HPF1, Histone PARylation factor 1, Gallus gallus

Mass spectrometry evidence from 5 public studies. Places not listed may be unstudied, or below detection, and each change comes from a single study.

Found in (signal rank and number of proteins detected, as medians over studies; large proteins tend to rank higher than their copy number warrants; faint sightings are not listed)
- DT40 cells  rank 710 of 4100 (1 study)
- bursa of Fabricius (Gallus gallus with Reticuloendotheliosis virus)  rank 2100 of 5600 (1 study)
- midbrain  rank 2500 of 5800 (1 study)
- chondrogenic micromass culture  rank 3100 of 5900 (1 study)
- brain  rank 4100 of 6300 (1 study)

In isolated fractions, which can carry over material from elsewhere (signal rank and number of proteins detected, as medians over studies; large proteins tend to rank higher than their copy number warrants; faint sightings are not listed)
- DT40 cells, chromatin  rank 410 of 4200 (1 study)

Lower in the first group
- day 15 vs day 1 of chondrogenic culture [chondrogenic micromass cultures from chicken embryonic limb bud chondroprogenitor cells]: 3.6x (n=3)
- day 6 vs day 1 of chondrogenic culture [chondrogenic micromass cultures from chicken embryonic limb bud chondroprogenitor cells]: 2.1x (n=3)